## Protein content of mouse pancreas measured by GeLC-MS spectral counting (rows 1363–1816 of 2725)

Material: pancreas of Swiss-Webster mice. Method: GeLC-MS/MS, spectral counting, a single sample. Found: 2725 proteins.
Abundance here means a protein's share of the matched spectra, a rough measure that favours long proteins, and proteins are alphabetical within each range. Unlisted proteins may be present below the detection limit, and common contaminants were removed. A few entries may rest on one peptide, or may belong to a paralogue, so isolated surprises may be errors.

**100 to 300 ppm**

| symbol | description |
| --- | --- |
| 0610037L13Rik | UPF0587 protein C1orf123 homolog |
| 1110067D22Rik | Galectin-related protein A |
| 2310035C23Rik | LisH domain and HEAT repeat-containing protein KIAA1468 |
| 2310079N02Rik | Nucleoside-triphosphatase C1orf57 homolog |
| 2410015M20Rik | Protein QIL1 |
| 2610029G23Rik | UPF0368 protein Cxorf26 homolog |
| 4930506M07Rik | Shootin-1 |
| 5430411K18Rik | UPF0493 protein KIAA1632 |
| Abca8a | ABC-type organic anion transporter ABCA8A |
| Abcf2 | ATP-binding cassette sub-family F member 2 |
| Acad9 | Complex I assembly factor ACAD9, mitochondrial |
| Acadm | Medium-chain specific acyl-CoA dehydrogenase, mitochondrial |
| Acp6 | Lysophosphatidic acid phosphatase type 6 |
| Actr1b | Beta-centractin |
| Afg3l2 | Mitochondrial inner membrane m-AAA protease component AFG3L2 |
| Ahcyl1 | S-adenosylhomocysteine hydrolase-like protein 1 |
| Aldh4a1 | Delta-1-pyrroline-5-carboxylate dehydrogenase, mitochondrial |
| Alg5 | Dolichyl-phosphate beta-glucosyltransferase |
| Anapc1 | Anaphase-promoting complex subunit 1 |
| Ank1 | Ankyrin-1 |
| Ap1gbp1 | AP1 subunit gamma-binding protein 1 |
| Ap2m1 | AP-2 complex subunit mu |
| Ap3s1 | AP-3 complex subunit sigma-1 |
| Arl2 | ADP-ribosylation factor-like protein 2 |
| Arl6ip5 | PRA1 family protein 3 |
| Arpc3 | Actin-related protein 2/3 complex subunit 3 |
| Arpc5 | Actin-related protein 2/3 complex subunit 5 |
| Asph | Aspartyl/asparaginyl beta-hydroxylase |
| Atl2 | Atlastin-2 |
| Atp5k | ATP synthase subunit e, mitochondrial |
| Atxn2 | Ataxin-2 |
| AU040320 | Uncharacterized protein KIAA0319-like |
| AU042671 | hypothetical protein LOC269700 isoform 1 |
| B230208H17Rik | Putative GTP-binding protein Parf |
| B230339M05Rik | Novel protein |
| BC002163 | NADH dehydrogenase [ubiquinone] iron-sulfur protein 5 |
| BC006779 | Putative uncharacterized protein |
| Bcap31 | B-cell receptor-associated protein 31 |
| Bin1 | Myc box-dependent-interacting protein 1 |
| Blmh | Bleomycin hydrolase |
| Blvrb | Flavin reductase (NADPH) |
| Bola1 | BolA-like protein 1 |
| Brp44 | Brain protein 44 |
| Bub3 | Mitotic checkpoint protein BUB3 |
| Cacybp | Calcyclin-binding protein |
| Capns1 | Calpain small subunit 1 |
| Cask | Peripheral plasma membrane protein CASK |
| Cbx3 | Chromobox protein homolog 3 |
| Cdc37 | Hsp90 co-chaperone Cdc37 |
| Cdipt | CDP-diacylglycerol--inositol 3-phosphatidyltransferase |
| Ces3 | Carboxylesterase 3 |
| Chdh | Choline dehydrogenase, mitochondrial |
| Cisd1 | CDGSH iron-sulfur domain-containing protein 1 |
| Clpp | ATP-dependent Clp protease proteolytic subunit, mitochondrial |
| Clpx | ATP-dependent clpX-like chaperone, mitochondrial |
| Clybl | Citramalyl-CoA lyase, mitochondrial |
| Cnp | 2',3'-cyclic-nucleotide 3'-phosphodiesterase |
| Cog1 | Conserved oligomeric Golgi complex subunit 1 |
| Commd3 | COMM domain-containing protein 3 |
| Copg2 | Coatomer subunit gamma-2 |
| Cops2 | COP9 signalosome complex subunit 2 |
| Cops7a | COP9 signalosome complex subunit 7a |
| Cops8 | COP9 signalosome complex subunit 8 |
| Coro7 | Coronin-7 |
| Cox6b1 | Cytochrome c oxidase subunit 6B1 |
| Cpt1a | Carnitine O-palmitoyltransferase 1, liver isoform |
| Crip2 | Cysteine-rich protein 2 |
| Cryz | Quinone oxidoreductase |
| Csnk2a1 | Casein kinase II subunit alpha |
| Cstb | Cystatin-B |
| Ctsb | Cathepsin B |
| Cul4b | Cullin-4B |
| D030016E14Rik | UPF0636 protein C4orf41 homolog |
| Dad1 | Dolichyl-diphosphooligosaccharide--protein glycosyltransferase subunit DAD1 |
| Dcn | Decorin |
| Dctn2 | Dynactin subunit 2 |
| Ddx19a | ATP-dependent RNA helicase DDX19A |
| Derl2 | Derlin-2 |
| Dhx36 | ATP-dependent DNA/RNA helicase DHX36 |
| Dicer1 | Endoribonuclease Dicer |
| Dip2b | Disco-interacting protein 2 homolog B |
| Dnajc1 | DnaJ homolog subfamily C member 1 |
| Dusp3 | Dual specificity protein phosphatase 3 |
| Dync1li2 | Cytoplasmic dynein 1 light intermediate chain 2 |
| E430025E21Rik | Strumpellin |
| Edem3 | ER degradation-enhancing alpha-mannosidase-like protein 3 |
| Eef1e1 | Eukaryotic translation elongation factor 1 epsilon-1 |
| Efhd2 | EF-hand domain-containing protein D2 |
| Egfr | Epidermal growth factor receptor |
| Ehd1 | EH domain-containing protein 1 |
| Eif2ak4 | eIF-2-alpha kinase GCN2 |
| Eif2b3 | eukaryotic translation initiation factor 2B, subunit 3 gamma isoform 1 |
| Eif4e | Eukaryotic translation initiation factor 4E |
| Eif6 | Eukaryotic translation initiation factor 6 |
| Engase | Cytosolic endo-beta-N-acetylglucosaminidase |
| Eno3 | Beta-enolase |
| Ergic2 | Endoplasmic reticulum-Golgi intermediate compartment protein 2 |
| Exoc4 | Exocyst complex component 4 |
| F13a1 | Coagulation factor XIII A chain |
| Fam114a2 | Protein FAM114A2 |
| Fam120c | Constitutive coactivator of PPAR-gamma-like protein 2 |
| Fam162a | Protein FAM162A |
| Farp1 | FERM, ARHGEF and pleckstrin domain-containing protein 1 |
| Fermt2 | Fermitin family homolog 2 |
| Fn1 | Fibronectin |
| Ftl2 | Ferritin light chain 2 |
| Fubp1 | Far upstream element-binding protein 1 |
| Fyco1 | FYVE and coiled-coil domain-containing protein 1 |
| G3bp1 | Ras GTPase-activating protein-binding protein 1 |
| Galnt2 | Polypeptide N-acetylgalactosaminyltransferase 2 |
| Gapdhs | Glyceraldehyde-3-phosphate dehydrogenase, testis-specific |
| Garnl1 | GTPase-activating RapGAP domain-like 1 |
| Garnl4 | Rap1 GTPase-activating protein 2 |
| Gbas | Protein NipSnap homolog 2 |
| Gda | Guanine deaminase |
| Gdi1 | Rab GDP dissociation inhibitor alpha |
| Gimap4 | GTPase IMAP family member 4 |
| Gm10027 | similar to ribosomal protein isoform 1 |
| Gm10063 | hypothetical protein |
| Gm10077 | similar to ribosomal protein L36a |
| Gm10333 | Nuclear transport factor 2 |
| Gm15435 | 60S ribosomal protein L28 |
| Gm6563 | Nuclear protein Hcc-1 |
| Gm8730 | similar to Acidic ribosomal phosphoprotein P0 |
| Gm9816 | similar to G protein pathway suppressor 1 |
| Gnao1 | Guanine nucleotide-binding protein G(o) subunit alpha |
| Golga1 | Golgin subfamily A member 1 |
| Golt1b | Vesicle transport protein GOT1B |
| Gpd2 | Glycerol-3-phosphate dehydrogenase, mitochondrial |
| Gphn | Gephyrin |
| Gpt | Alanine aminotransferase 1 |
| Gpx1 | Glutathione peroxidase 1 |
| Grpel1 | GrpE protein homolog 1, mitochondrial |
| Gsta3 | Glutathione S-transferase A3 |
| Gstm5 | Glutathione S-transferase Mu 5 |
| Gstt3 | Glutathione S-transferase theta-3 |
| Gtf2i | General transcription factor II-I |
| Gtpbp1 | GTP-binding protein 1 |
| Gys1 | Glycogen [starch] synthase, muscle |
| Hagh | Hydroxyacylglutathione hydrolase, mitochondrial |
| Hdhd3 | Haloacid dehalogenase-like hydrolase domain-containing protein 3 |
| Hint3 | Adenosine 5'-monophosphoramidase HINT3 |
| Hist1h1e | Histone H1.4 |
| Hnrnpa0 | Heterogeneous nuclear ribonucleoprotein A0 |
| Hnrnpd | Heterogeneous nuclear ribonucleoprotein D0 |
| Hnrnpul1 | Heterogeneous nuclear ribonucleoprotein U-like protein 1 |
| Hpcal1 | Hippocalcin-like protein 1 |
| Hsd17b13 | 17-beta-hydroxysteroid dehydrogenase 13 |
| Hspa13 | Heat shock 70 kDa protein 13 |
| Htra2 | Serine protease HTRA2, mitochondrial |
| Ilf3 | Interleukin enhancer-binding factor 3 |
| Ilvbl | 2-hydroxyacyl-CoA lyase 2 |
| Impdh2 | Inosine-5'-monophosphate dehydrogenase 2 |
| Ints3 | Integrator complex subunit 3 |
| IPI00113617 | 23 kDa protein |
| IPI00761611 | Ring finger protein 213 |
| Kdelr2 | ER lumen protein-retaining receptor 2 |
| Kif13a | Kinesin-like protein KIF13A |
| Kif1b | Kinesin-like protein KIF1B |
| Kpna4 | Importin subunit alpha-3 |
| Lactb2 | Endoribonuclease LACTB2 |
| Lama2 | Laminin subunit alpha-2 |
| Lamp1 | Lysosome-associated membrane glycoprotein 1 |
| Larp2 | Putative uncharacterized protein |
| Lbh | Protein LBH |
| Lgtn | Ligatin |
| Lnpep | Leucyl-cystinyl aminopeptidase |
| LOC100045866 | Transcription elongation factor B polypeptide 1 |
| LOC100046213 | Histone H2B type 1-F/J/L |
| LOC100046302 | similar to Protein disulfide isomerase associated 6 |
| LOC100048559 | Splicing factor, arginine/serine-rich 1 |
| LOC639125 | similar to dehydrogenase E1 and transketolase domain containing 1 |
| Magohb | Protein mago nashi homolog 2 |
| Magt1 | Dolichyl-diphosphooligosaccharide--protein glycosyltransferase subunit MAGT1 |
| Map2k3 | Dual specificity mitogen-activated protein kinase kinase 3 |
| Mapre2 | Microtubule-associated protein RP/EB family member 2 |
| Mat2b | Methionine adenosyltransferase 2 subunit beta |
| Mcam | Cell surface glycoprotein MUC18 |
| Mccc2 | Methylcrotonoyl-CoA carboxylase beta chain, mitochondrial |
| Mcm5 | DNA replication licensing factor MCM5 |
| Mcm7 | DNA replication licensing factor MCM7 |
| Mcts1 | Malignant T-cell-amplified sequence 1 |
| Mesdc2 | Mesoderm development candidate 2 |
| Mpdu1 | Mannose-P-dolichol utilization defect 1 protein |
| Mpst | 3-mercaptopyruvate sulfurtransferase |
| Msra | Mitochondrial peptide methionine sulfoxide reductase |
| Mtap | S-methyl-5'-thioadenosine phosphorylase |
| Mtpn | Myotrophin |
| Mvp | Major vault protein |
| Mylk | Myosin light chain kinase, smooth muscle |
| Napg | Gamma-soluble NSF attachment protein |
| Nat10 | RNA cytidine acetyltransferase |
| Nat13 | N-acetyltransferase NAT13 |
| Ncstn | Nicastrin |
| Ndrg2 | Protein NDRG2 |
| Ndufb5 | NADH dehydrogenase [ubiquinone] 1 beta subcomplex subunit 5, mitochondrial |
| Ndufc2 | NADH dehydrogenase [ubiquinone] 1 subunit C2 |
| Ndufs4 | NADH dehydrogenase [ubiquinone] iron-sulfur protein 4, mitochondrial |
| Nedd4l | E3 ubiquitin-protein ligase NEDD4-like |
| Nploc4 | Nuclear protein localization protein 4 homolog |
| Nudcd2 | NudC domain-containing protein 2 |
| Nudt16 | U8 snoRNA-decapping enzyme |
| Nudt5 | ADP-sugar pyrophosphatase |
| Nup205 | nucleoporin 205 |
| Ociad1 | OCIA domain-containing protein 1 |
| Ostc | Oligosaccharyltransferase complex subunit OSTC |
| Ostf1 | Osteoclast-stimulating factor 1 |
| Otud6b | Deubiquitinase OTUD6B |
| Pacs1 | Phosphofurin acidic cluster sorting protein 1 |
| Pafah1b1 | Platelet-activating factor acetylhydrolase IB subunit beta |
| Pafah1b2 | Platelet-activating factor acetylhydrolase IB subunit alpha2 |
| Pak2 | Serine/threonine-protein kinase PAK 2 |
| Paox | Peroxisomal N(1)-acetyl-spermine/spermidine oxidase |
| Pcnp | PEST proteolytic signal-containing nuclear protein |
| Pdxk | Pyridoxal kinase |
| Pecam1 | Platelet endothelial cell adhesion molecule |
| Pgp | Glycerol-3-phosphate phosphatase |
| Pkn1 | Serine/threonine-protein kinase N1 |
| Plcb3 | 1-phosphatidylinositol 4,5-bisphosphate phosphodiesterase beta-3 |
| Plcd1 | 1-phosphatidylinositol 4,5-bisphosphate phosphodiesterase delta-1 |
| Plg | Plasminogen |
| Pls3 | Plastin-3 |
| Plxnb2 | Plexin-B2 |
| Pmm2 | Phosphomannomutase 2 |
| Pold1 | DNA polymerase delta catalytic subunit |
| Polr2b | DNA-directed RNA polymerase II subunit RPB2 |
| Ppif | Peptidyl-prolyl cis-trans isomerase F, mitochondrial |
| Ppp3r1 | Calcineurin subunit B type 1 |
| Prkar1a | cAMP-dependent protein kinase type I-alpha regulatory subunit |
| Prps1 | Ribose-phosphate pyrophosphokinase 1 |
| Psph | Phosphoserine phosphatase |
| Ptgr2 | Prostaglandin reductase 2 |
| Ptma | Prothymosin alpha |
| Ptrf | Polymerase I and transcript release factor |
| Pygm | Glycogen phosphorylase, muscle form |
| Rab5a | Ras-related protein Rab-5A |
| Rab5c | Ras-related protein Rab-5C |
| Rab6 | Ras-related protein Rab-6A |
| Rasl2-9 | GTP-binding nuclear protein Ran, testis-specific isoform |
| Rcn1 | Reticulocalbin-1 |
| Reep6 | Receptor expression-enhancing protein 6 |
| Rheb | GTP-binding protein Rheb |
| Rpe | Ribulose-phosphate 3-epimerase |
| Rpl29 | Large ribosomal subunit protein eL29 |
| Rps6 | Small ribosomal subunit protein eS6 |
| Rsl1d1 | Ribosomal L1 domain-containing protein 1 |
| Sbds | Ribosome maturation protein SBDS |
| Scp2 | Sterol carrier protein 2 |
| Scyl3 | Protein-associating with the carboxyl-terminal domain of ezrin |
| Sec61a2 | Protein transport protein Sec61 subunit alpha isoform 2 |
| Sep15 | 15 kDa selenoprotein |
| Sephs2 | Selenide, water dikinase 2 |
| Serpina1b | Alpha-1-antitrypsin 1-2 |
| Serpina3c | Serine protease inhibitor A3C |
| Serpinb9c | 44 kDa protein |
| Sgpl1 | Sphingosine-1-phosphate lyase 1 |
| Sgta | Small glutamine-rich tetratricopeptide repeat-containing protein alpha |
| Shmt1 | Serine hydroxymethyltransferase, cytosolic |
| Slc25a10 | Mitochondrial dicarboxylate carrier |
| Slc38a3 | Sodium-coupled neutral amino acid transporter 3 |
| Slc38a5 | Sodium-coupled neutral amino acid transporter 5 |
| Smc4 | Structural maintenance of chromosomes protein 4 |
| Snrpd2 | Small nuclear ribonucleoprotein Sm D2 |
| Snx3 | Sorting nexin-3 |
| Spcs1 | Signal peptidase complex subunit 1 |
| Spryd4 | SPRY domain-containing protein 4 |
| Sri | Sorcin |
| Ssr3 | Translocon-associated protein subunit gamma |
| Stab1 | Stabilin-1 |
| Stard10 | START domain-containing protein 10 |
| Stat5a | Signal transducer and activator of transcription 5A |
| Stim1 | Stromal interaction molecule 1 |
| Stoml2 | Stomatin-like protein 2, mitochondrial |
| Stx18 | Syntaxin-18 |
| Syap1 | Synapse-associated protein 1 |
| Synj2bp | Synaptojanin-2-binding protein |
| Tarsl2 | Probable threonyl-tRNA synthetase 2, cytoplasmic |
| Tm9sf3 | Transmembrane 9 superfamily member 3 |
| Tmed9 | Transmembrane emp24 domain-containing protein 9 |
| Tmem111 | Transmembrane protein 111 |
| Tmlhe | Trimethyllysine dioxygenase, mitochondrial |
| Tmx1 | Thioredoxin-related transmembrane protein 1 |
| Tomm70a | Putative uncharacterized protein |
| Tpk1 | Thiamine pyrophosphokinase 1 |
| Tpm1 | Tropomyosin alpha-1 chain |
| Tpm3 | Tropomyosin alpha-3 chain |
| Tppp3 | Tubulin polymerization-promoting protein family member 3 |
| Tsc2 | Tuberin |
| Ttc35 | Tetratricopeptide repeat protein 35 |
| Txndc17 | Thioredoxin domain-containing protein 17 |
| Uap1l1 | UDP-N-acetylhexosamine pyrophosphorylase-like protein 1 |
| Uba2 | SUMO-activating enzyme subunit 2 |
| Ubxn4 | UBX domain-containing protein 4 |
| Ugp2 | UTP--glucose-1-phosphate uridylyltransferase |
| Uqcrh | Cytochrome b-c1 complex subunit 6, mitochondrial |
| Urod | Uroporphyrinogen decarboxylase |
| Usp15 | Ubiquitin carboxyl-terminal hydrolase 15 |
| Usp8 | Ubiquitin carboxyl-terminal hydrolase 8 |
| Vamp3 | Vesicle-associated membrane protein 3 |
| Vcpip1 | Deubiquitinating protein VCPIP1 |
| Vps29 | Vacuolar protein sorting-associated protein 29 |
| Vps36 | Vacuolar protein-sorting-associated protein 36 |
| Vps45 | Vacuolar protein sorting-associated protein 45 |
| Wdr42a | WD repeat-containing protein 42A |
| Wdr44 | WD repeat-containing protein 44 |
| Xrcc5 | X-ray repair cross-complementing protein 5 |
| Yes1 | Tyrosine-protein kinase Yes |
| Ykt6 | Synaptobrevin homolog YKT6 |
| Zadh2 | Zinc-binding alcohol dehydrogenase domain-containing protein 2 |
| Zcchc6 | Zinc finger CCHC domain-containing protein 6 |
| Zfr | Zinc finger RNA-binding protein |

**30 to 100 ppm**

| gene name | protein |
| --- | --- |
| 2210023G05Rik | Putative uncharacterized protein |
| 2310057J16Rik | Uncharacterized protein KIAA1543 |
| 4933407N01Rik | XTP3-transactivated gene B protein homolog |
| Aadacl1 | Arylacetamide deacetylase-like 1 |
| Adh1 | Alcohol dehydrogenase 1 |
| AI597468 | UPF0444 transmembrane protein C12orf23 homolog |
| Ak1 | Adenylate kinase isoenzyme 1 |
| Alg11 | GDP-Man:Man(3)GlcNAc(2)-PP-Dol alpha-1,2-mannosyltransferase |
| Amt | Aminomethyltransferase, mitochondrial |
| Ankfy1 | Rabankyrin-5 |
| Arf1 | ADP-ribosylation factor 1 |
| Arf5 | ADP-ribosylation factor 5 |
| Atp6v1c1 | V-type proton ATPase subunit C 1 |
| Atxn10 | Ataxin-10 |
| Bax | Apoptosis regulator BAX |
| Btaf1 | TBP-associated factor 170 |
| Capza1 | F-actin-capping protein subunit alpha-1 |
| Carhsp1 | Calcium-regulated heat stable protein 1 |
| Cav1 | Caveolin-1 |
| Cd36 | Platelet glycoprotein 4 |
| Chmp4b | Charged multivesicular body protein 4b |
| Cltb | Clathrin light chain B |
| Cog4 | Conserved oligomeric Golgi complex subunit 4 |
| Cops6 | COP9 signalosome complex subunit 6 |
| Coro1b | Coronin-1B |
| Cox4nb | Neighbor of COX4 |
| Cspg4 | Chondroitin sulfate proteoglycan 4 |
| Cst3 | Cystatin-C |
| Ctbp1 | C-terminal-binding protein 1 |
| D15Ertd621e | Protein FAM91A1 |
| Dctn3 | Dynactin subunit 3 |
| Decr1 | 2,4-dienoyl-CoA reductase [(3E)-enoyl-CoA-producing], mitochondrial |
| Denr | Density-regulated protein |
| Dhrs4 | Dehydrogenase/reductase SDR family member 4 |
| Dnajc10 | DnaJ homolog subfamily C member 10 |
| Dynll1 | Dynein light chain 1, cytoplasmic |
| Echdc3 | Enoyl-CoA hydratase domain-containing protein 3, mitochondrial |
| Elac2 | Zinc phosphodiesterase ELAC protein 2 |
| Elavl1 | ELAV-like protein 1 |
| Eml4 | Echinoderm microtubule-associated protein-like 4 |
| Ephx1 | Epoxide hydrolase 1 |
| Esrp1 | Epithelial splicing regulatory protein 1 |
| Fam49b | Protein FAM49B |
| Fau | Ubiquitin-like FUBI-ribosomal protein eS30 fusion protein |
| Fen1 | Flap endonuclease 1 |
| Fuk | L-fucose kinase |
| G3bp2 | Ras GTPase-activating protein-binding protein 2 |
| Galk2 | N-acetylgalactosamine kinase |
| Gc | Vitamin D-binding protein |
| Gm10041 | 60S ribosomal protein L10 |
| Gm12816 | similar to ribosomal protein L3 |
| Gm12918 | 60S ribosomal protein L13 |
| Gna11 | Guanine nucleotide-binding protein subunit alpha-11 |
| Gnl3 | Guanine nucleotide-binding protein-like 3 |
| Grb10 | Growth factor receptor-bound protein 10 |
| Gstk1 | Glutathione S-transferase kappa 1 |
| Gstt1 | Glutathione S-transferase theta-1 |
| H2-Ke2 | Prefoldin subunit 6 |
| H2-Ke6 | Estradiol 17-beta-dehydrogenase 8 |
| Hdhd2 | Haloacid dehalogenase-like hydrolase domain-containing protein 2 |
| Hebp1 | Heme-binding protein 1 |
| Hint2 | Adenosine 5'-monophosphoramidase HINT2 |
| Hmgcl | Hydroxymethylglutaryl-CoA lyase, mitochondrial |
| Hmox2 | Heme oxygenase 2 |
| Ibtk | Inhibitor of Bruton tyrosine kinase |
| Idi1 | Isopentenyl-diphosphate Delta-isomerase 1 |
| Inpp1 | Inositol polyphosphate 1-phosphatase |
| Ins1 | Insulin-1 |
| IPI00224370 | Gag protein |
| Isoc1 | Isochorismatase domain-containing protein 1 |
| Itih1 | Inter-alpha-trypsin inhibitor heavy chain H1 |
| Kif21b | Kinesin-like protein KIF21B |
| L2hgdh | L-2-hydroxyglutarate dehydrogenase, mitochondrial |
| Lbr | Delta(14)-sterol reductase LBR |
| LOC100044843 | UPF0518 protein FAM160B1 |
| Lyar | Cell growth-regulating nucleolar protein |
| Lzic | Protein LZIC |
| Macrod1 | ADP-ribose glycohydrolase MACROD1 |
| Maob | Amine oxidase [flavin-containing] B |
| Map2k1 | Dual specificity mitogen-activated protein kinase kinase 1 |
| Map2k4 | Dual specificity mitogen-activated protein kinase kinase 4 |
| Mcee | Methylmalonyl-CoA epimerase, mitochondrial |
| Mcts2 | Malignant T-cell-amplified sequence 2 |
| Memo1 | Protein MEMO1 |
| Mknk1 | MAP kinase-interacting serine/threonine-protein kinase 1 |
| Mobkl3 | Mps one binder kinase activator-like 3 |
| Mtx2 | Metaxin-2 |
| Myh14 | Myosin-14 |
| Myo5a | Unconventional myosin-Va |
| Nbeal1 | neurobeachin like 1 |
| Ndufb11 | NADH dehydrogenase [ubiquinone] 1 beta subcomplex subunit 11, mitochondrial |
| Nfasc | Neurofascin |
| Nucb1 | Nucleobindin-1 |
| Ociad2 | OCIA domain-containing protein 2 |
| Oxr1 | Oxidation resistance protein 1 |
| Parva | Alpha-parvin |
| Pcna | Proliferating cell nuclear antigen |
| Pdap1 | 28 kDa heat- and acid-stable phosphoprotein |
| Pecr | Peroxisomal trans-2-enoyl-CoA reductase |
| Pelo | Protein pelota homolog |
| Pfdn5 | Prefoldin subunit 5 |
| Ppp2cb | Serine/threonine-protein phosphatase 2A catalytic subunit beta isoform |
| Prpsap2 | Phosphoribosyl pyrophosphate synthase-associated protein 2 |
| Psmd5 | 26S proteasome non-ATPase regulatory subunit 5 |
| Psmd8 | 26S proteasome non-ATPase regulatory subunit 8 |
| Ptk2 | Focal adhesion kinase 1 |
| Pus7 | Pseudouridylate synthase 7 homolog |
| Rab27a | Ras-related protein Rab-27A |
| Rad50 | DNA repair protein RAD50 |
| Ranbp1 | Ran-specific GTPase-activating protein |
| Rangap1 | Ran GTPase-activating protein 1 |
| Rasa1 | RAS p21 protein activator 1 |
| Rbmx | RNA-binding motif protein, X chromosome |
| Rpap1 | RNA polymerase II-associated protein 1 |
| Rptor | Regulatory-associated protein of mTOR |
| Scly | Selenocysteine lyase |
| Sec16b | Protein transport protein Sec16B |
| Sephs1 | Selenide, water dikinase 1 |
| Sept11 | Septin-11 |
| Sf1 | Splicing factor 1 |
| Sf3b3 | Splicing factor 3B subunit 3 |
| Sirt2 | NAD-dependent protein deacetylase sirtuin-2 |
| Slc39a11 | Zinc transporter ZIP11 |
| Slc7a5 | Large neutral amino acids transporter small subunit 1 |
| Slc9a3r1 | Na(+)/H(+) exchange regulatory cofactor NHE-RF1 |
| Smpd2 | Sphingomyelin phosphodiesterase 2 |
| Spcs3 | Signal peptidase complex subunit 3 |
| Strn3 | Striatin-3 |
| Tfrc | Transferrin receptor protein 1 |
| Timm13 | Mitochondrial import inner membrane translocase subunit Tim13 |
| Tmco1 | Calcium load-activated calcium channel |
| Tmem49 | Transmembrane protein 49 |
| Tmem85 | Transmembrane protein 85 |
| Tollip | Toll-interacting protein |
| Tradd | Tumor necrosis factor receptor type 1-associated DEATH domain protein |
| Ube2f | NEDD8-conjugating enzyme UBE2F |
| Ube2g1 | Ubiquitin-conjugating enzyme E2 G1 |
| Ube2j1 | Ubiquitin-conjugating enzyme E2 J1 |
| Ube3a | Ubiquitin-protein ligase E3A |
| Usp16 | Ubiquitin carboxyl-terminal hydrolase 16 |
| Usp4 | Ubiquitin carboxyl-terminal hydrolase 4 |
| Vapb | Vesicle-associated membrane protein-associated protein B |
| Xpo4 | Exportin-4 |